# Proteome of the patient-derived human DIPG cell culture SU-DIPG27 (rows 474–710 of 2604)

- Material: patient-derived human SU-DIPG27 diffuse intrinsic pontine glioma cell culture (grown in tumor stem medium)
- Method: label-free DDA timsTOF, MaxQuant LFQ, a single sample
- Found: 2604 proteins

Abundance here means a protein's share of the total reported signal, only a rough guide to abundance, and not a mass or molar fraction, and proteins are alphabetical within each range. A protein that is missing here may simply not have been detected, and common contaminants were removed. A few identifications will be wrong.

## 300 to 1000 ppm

| Gene | Description |
| --- | --- |
| ACLY | ATP-citrate synthase |
| ACTR3 | Actin-related protein 3 |
| ALDH1B1 | Aldehyde dehydrogenase X, mitochondrial |
| ANP32E | Acidic leucine-rich nuclear phosphoprotein 32 family member E |
| ARPC4 | Actin-related protein 2/3 complex subunit 4 |
| ATAD3A | ATPase family AAA domain-containing protein 3A |
| ATP2A2 | Sarcoplasmic/endoplasmic reticulum calcium ATPase 2 |
| CMPK1 | UMP-CMP kinase |
| CSNK2A1/CSNK2A3 | Casein kinase II subunit alpha |
| DDX46 | Probable ATP-dependent RNA helicase DDX46 |
| DHCR7 | 7-dehydrocholesterol reductase |
| DYNC1H1 | Cytoplasmic dynein 1 heavy chain 1 |
| EEF1A2 | Elongation factor 1-alpha 2 |
| FSCN1 | Fascin |
| GTF2I | General transcription factor II-I |
| LMNB2 | Lamin-B2 |
| MACROH2A2 | Core histone macro-H2A.2 |
| MAP2K1 | Dual specificity mitogen-activated protein kinase kinase 1 |
| MCM2 | DNA replication licensing factor MCM2 |
| MCM5 | DNA replication licensing factor MCM5 |
| MYG1 | MYG1 exonuclease |
| NDUFS8 | NADH dehydrogenase [ubiquinone] iron-sulfur protein 8, mitochondrial |
| NOLC1 | Nucleolar and coiled-body phosphoprotein 1 |
| NPEPPS | Puromycin-sensitive aminopeptidase |
| PEA15 | Astrocytic phosphoprotein PEA-15 |
| PFKP | ATP-dependent 6-phosphofructokinase, platelet type |
| PGLS | 6-phosphogluconolactonase |
| PPA2 | Inorganic pyrophosphatase 2, mitochondrial |
| RAB10 | Ras-related protein Rab-10 |
| RAB11B/RAB11A | Ras-related protein Rab-11B |
| RAB2A | Ras-related protein Rab-2A |
| RAB7A | Ras-related protein Rab-7a |
| RAC1 | Ras-related C3 botulinum toxin substrate 1 |
| RBM39 | RNA-binding protein 39 |
| RO60 | RNA-binding protein RO60 |
| RPA3 | Replication protein A 14 kDa subunit |
| RPL30 | Large ribosomal subunit protein eL30 |
| RPS14 | Small ribosomal subunit protein uS11 |
| RPS28 | Small ribosomal subunit protein eS28 |
| RSL1D1 | Ribosomal L1 domain-containing protein 1 |
| SCARB1 | Scavenger receptor class B member 1 |
| SF3A3 | Splicing factor 3A subunit 3 |
| SGTA | Small glutamine-rich tetratricopeptide repeat-containing protein alpha |
| SRSF4 | Serine/arginine-rich splicing factor 4 |
| TBCA | Tubulin-specific chaperone A |
| TMED10 | Transmembrane emp24 domain-containing protein 10 |
| TXNRD1 | Thioredoxin reductase 1, cytoplasmic |
| USP5 | Ubiquitin carboxyl-terminal hydrolase 5 |
| WBP11 | WW domain-binding protein 11 |

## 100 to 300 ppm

| Gene | Name |
| --- | --- |
| AASDHPPT | L-aminoadipate-semialdehyde dehydrogenase-phosphopantetheinyl transferase |
| ACAA2 | 3-ketoacyl-CoA thiolase, mitochondrial |
| ACADM | Medium-chain specific acyl-CoA dehydrogenase, mitochondrial |
| ACIN1 | Apoptotic chromatin condensation inducer in the nucleus |
| ADSL | Adenylosuccinate lyase |
| AIFM1 | Apoptosis-inducing factor 1, mitochondrial |
| AK2 | Adenylate kinase 2, mitochondrial |
| AK3 | GTP:AMP phosphotransferase AK3, mitochondrial |
| ANP32A | Acidic leucine-rich nuclear phosphoprotein 32 family member A |
| ARHGDIA | Rho GDP-dissociation inhibitor 1 |
| ARL6IP5 | PRA1 family protein 3 |
| ATP1A1 | Sodium/potassium-transporting ATPase subunit alpha-1 |
| ATP5ME | ATP synthase F(0) complex subunit e, mitochondrial |
| ATP5MK | ATP synthase F(0) complex subunit k, mitochondrial |
| ATXN10 | Ataxin-10 |
| AURKB | Aurora kinase B |
| BCAT1 | Branched-chain-amino-acid aminotransferase, cytosolic |
| BCLAF1 | Bcl-2-associated transcription factor 1 |
| BLMH | Bleomycin hydrolase |
| CACYBP | Calcyclin-binding protein |
| CAPRIN1 | Caprin-1 |
| CBR1 | Carbonyl reductase [NADPH] 1 |
| CCAR2 | Cell cycle and apoptosis regulator protein 2 |
| CCDC47 | PAT complex subunit CCDC47 |
| CENPV | Centromere protein V |
| CIRBP | Cold-inducible RNA-binding protein |
| CKS1B | Cyclin-dependent kinases regulatory subunit 1 |
| CLGN | Calmegin |
| CLNS1A | Methylosome subunit pICln |
| CNPY2 | Protein canopy homolog 2 |
| COL1A1 | Collagen alpha-1(I) chain |
| COX5B | Cytochrome c oxidase subunit 5B, mitochondrial |
| COX6B1 | Cytochrome c oxidase subunit 6B1 |
| CRAT | Carnitine O-acetyltransferase |
| CRKL | Crk-like protein |
| CSNK1A1 | Casein kinase I isoform alpha |
| CSNK2B | Casein kinase II subunit beta |
| CTPS1 | CTP synthase 1 |
| CTSD | Cathepsin D |
| CYB5B | Cytochrome b5 type B |
| DAZAP1 | DAZ-associated protein 1 |
| DDX6 | Probable ATP-dependent RNA helicase DDX6 |
| DERL1 | Derlin-1 |
| DHCR24 | Delta(24)-sterol reductase |
| DHX30 | ATP-dependent RNA helicase DHX30 |
| DLAT | Dihydrolipoyllysine-residue acetyltransferase component of pyruvate dehydrogenase complex, mitochondrial |
| DNAJA1 | DnaJ homolog subfamily A member 1 |
| DNAJB1 | DnaJ homolog subfamily B member 1 |
| DNM3 | Dynamin-3 |
| DPYSL3 | Dihydropyrimidinase-related protein 3 |
| EFTUD2 | 116 kDa U5 small nuclear ribonucleoprotein component |
| EIF3I | Eukaryotic translation initiation factor 3 subunit I |
| ELAVL2 | ELAV-like protein 2 |
| EMD | Emerin |
| ENO2 | Gamma-enolase |
| EPRS1 | Bifunctional glutamate/proline--tRNA ligase |
| ETF1 | Eukaryotic peptide chain release factor subunit 1 |
| ETFA | Electron transfer flavoprotein subunit alpha, mitochondrial |
| ETFB | Electron transfer flavoprotein subunit beta |
| FARSB | Phenylalanine--tRNA ligase beta subunit |
| FAU | Ubiquitin-like FUBI-ribosomal protein eS30 fusion protein |
| FHL1 | Four and a half LIM domains protein 1 |
| FIP1L1 | Pre-mRNA 3'-end-processing factor FIP1 |
| FTL | Ferritin light chain |
| FUBP1 | Far upstream element-binding protein 1 |
| GET3 | ATPase GET3 |
| GGH | Gamma-glutamyl hydrolase |
| GLO1 | Lactoylglutathione lyase |
| GLOD4 | Glyoxalase domain-containing protein 4 |
| GPD2 | Glycerol-3-phosphate dehydrogenase, mitochondrial |
| GPX1 | Glutathione peroxidase 1 |
| HMGN2 | Non-histone chromosomal protein HMG-17 |
| HSPA4 | Heat shock 70 kDa protein 4 |
| HSPA4L | Heat shock 70 kDa protein 4L |
| IARS2 | Isoleucine--tRNA ligase, mitochondrial |
| IDH1 | Isocitrate dehydrogenase [NADP] cytoplasmic |
| IDH3A | Isocitrate dehydrogenase [NAD] subunit alpha, mitochondrial |
| IDH3B | Isocitrate dehydrogenase [NAD] subunit beta, mitochondrial |
| ILVBL | 2-hydroxyacyl-CoA lyase 2 |
| IMPDH2 | Inosine-5'-monophosphate dehydrogenase 2 |
| IPO5 | Importin-5 |
| JPT1 | Jupiter microtubule associated homolog 1 |
| LAMTOR1 | Ragulator complex protein LAMTOR1 |
| LIMA1 | LIM domain and actin-binding protein 1 |
| LONP1 | Lon protease homolog, mitochondrial |
| LUC7L2 | Putative RNA-binding protein Luc7-like 2 |
| MAGED2 | Melanoma-associated antigen D2 |
| MAGOHB/MAGOH | Protein mago nashi homolog 2 |
| MARS1 | Methionine--tRNA ligase, cytoplasmic |
| MCM3 | DNA replication licensing factor MCM3 |
| MCM4 | DNA replication licensing factor MCM4 |
| MCM6 | DNA replication licensing factor MCM6 |
| MOGS | Mannosyl-oligosaccharide glucosidase |
| MPST | 3-mercaptopyruvate sulfurtransferase |
| MYH10 | Myosin-10 |
| NAP1L4 | Nucleosome assembly protein 1-like 4 |
| NARS1 | Asparagine--tRNA ligase, cytoplasmic |
| NCAM1 | Neural cell adhesion molecule 1 |
| NDUFA13 | NADH dehydrogenase [ubiquinone] 1 alpha subcomplex subunit 13 |
| NDUFB9 | NADH dehydrogenase [ubiquinone] 1 beta subcomplex subunit 9 |
| NDUFS3 | NADH dehydrogenase [ubiquinone] iron-sulfur protein 3, mitochondrial |
| NIPSNAP2 | Protein NipSnap homolog 2 |
| NOP58 | Nucleolar protein 58 |
| NOVA2 | RNA-binding protein Nova-2 |
| NUDT5 | ADP-sugar pyrophosphatase |
| NUP210 | Nuclear pore membrane glycoprotein 210 |
| NUP93 | Nuclear pore complex protein Nup93 |
| OSBPL8 | Oxysterol-binding protein-related protein 8 |
| PCYOX1 | Prenylcysteine oxidase 1 |
| PDCD5 | Programmed cell death protein 5 |
| PDHA1 | Pyruvate dehydrogenase E1 component subunit alpha, somatic form, mitochondrial |
| PFAS | Phosphoribosylformylglycinamidine synthase |
| PFDN6 | Prefoldin subunit 6 |
| PGM1 | Phosphoglucomutase-1 |
| PIN1 | Peptidyl-prolyl cis-trans isomerase NIMA-interacting 1 |
| PLCG1 | 1-phosphatidylinositol 4,5-bisphosphate phosphodiesterase gamma-1 |
| PNP | Purine nucleoside phosphorylase |
| PPAN | Suppressor of SWI4 1 homolog |
| PPP1CA | Serine/threonine-protein phosphatase PP1-alpha catalytic subunit |
| PRKCA | Protein kinase C alpha type |
| PRKRA | Interferon-inducible double-stranded RNA-dependent protein kinase activator A |
| PRPF8 | Pre-mRNA-processing-splicing factor 8 |
| PSMA7 | Proteasome subunit alpha type-7 |
| PSMB1 | Proteasome subunit beta type-1 |
| PSMB5 | Proteasome subunit beta type-5 |
| PSMC3 | 26S proteasome regulatory subunit 6A |
| PSMC6 | 26S proteasome regulatory subunit 10B |
| PSPC1 | Paraspeckle component 1 |
| PUF60 | Poly(U)-binding-splicing factor PUF60 |
| PYCR1 | Pyrroline-5-carboxylate reductase 1, mitochondrial |
| PYGB | Glycogen phosphorylase, brain form |
| RAB1B | Ras-related protein Rab-1B |
| RANBP1 | Ran-specific GTPase-activating protein |
| RAP1B/RAP1BL | Ras-related protein Rap-1b |
| RBM4 | RNA-binding protein 4 |
| RBM8A | RNA-binding protein 8A |
| RPL31 | Large ribosomal subunit protein eL31 |
| RPL34 | Large ribosomal subunit protein eL34 |
| RPL7L1 | Ribosomal protein uL30-like |
| RPN2 | Dolichyl-diphosphooligosaccharide--protein glycosyltransferase subunit 2 |
| RTN3 | Reticulon-3 |
| SCRN1 | Secernin-1 |
| SEC61B | Protein transport protein Sec61 subunit beta |
| SERPINH1 | Serpin H1 |
| SF3A1 | Splicing factor 3A subunit 1 |
| SFXN1 | Sideroflexin-1 |
| SLC25A11 | Mitochondrial 2-oxoglutarate/malate carrier protein |
| SLC3A2 | Amino acid transporter heavy chain SLC3A2 |
| SMARCA4 | SWI/SNF-related matrix-associated actin-dependent regulator of chromatin subfamily A member 4 |
| SMU1 | WD40 repeat-containing protein SMU1 |
| SNRNP40 | U5 small nuclear ribonucleoprotein 40 kDa protein |
| SNRNP70 | U1 small nuclear ribonucleoprotein 70 kDa |
| SNRPA1 | U2 small nuclear ribonucleoprotein A' |
| SNRPD1 | Small nuclear ribonucleoprotein Sm D1 |
| SNRPF | Small nuclear ribonucleoprotein F |
| SNU13 | NHP2-like protein 1 |
| SOX2 | Transcription factor SOX-2 |
| SOX5 | Transcription factor SOX-5 |
| SPTAN1 | Spectrin alpha chain, non-erythrocytic 1 |
| SRRM2 | Serine/arginine repetitive matrix protein 2 |
| SRSF5 | Serine/arginine-rich splicing factor 5 |
| SSB | Lupus La protein |
| SSR1 | Translocon-associated protein subunit alpha |
| ST13/ST13P4/ST13P5 | Hsc70-interacting protein |
| STIM2 | Stromal interaction molecule 2 |
| STRAP | Serine-threonine kinase receptor-associated protein |
| SUB1 | Activated RNA polymerase II transcriptional coactivator p15 |
| SUGP2 | SURP and G-patch domain-containing protein 2 |
| SYNCRIP | Heterogeneous nuclear ribonucleoprotein Q |
| TALDO1 | Transaldolase |
| TECR | Very-long-chain enoyl-CoA reductase |
| TMEM14C | Transmembrane protein 14C |
| TOMM40 | Mitochondrial import receptor subunit TOM40 homolog |
| TOMM70 | Mitochondrial import receptor subunit TOM70 |
| TSFM | Elongation factor Ts, mitochondrial |
| TUBB8 | Tubulin beta-8 chain |
| TXNDC12 | Thioredoxin domain-containing protein 12 |
| TXNL1 | Thioredoxin-like protein 1 |
| U2AF2 | Splicing factor U2AF 65 kDa subunit |
| UBA2 | SUMO-activating enzyme subunit 2 |
| UQCRQ | Cytochrome b-c1 complex subunit 8 |
| USP7 | Ubiquitin carboxyl-terminal hydrolase 7 |
| VAPA | Vesicle-associated membrane protein-associated protein A |
| VAT1 | Synaptic vesicle membrane protein VAT-1 homolog |
| VPS29 | Vacuolar protein sorting-associated protein 29 |
| WDR18 | WD repeat-containing protein 18 |
| XPO1 | Exportin-1 |
| YBX1 | Y-box-binding protein 1 |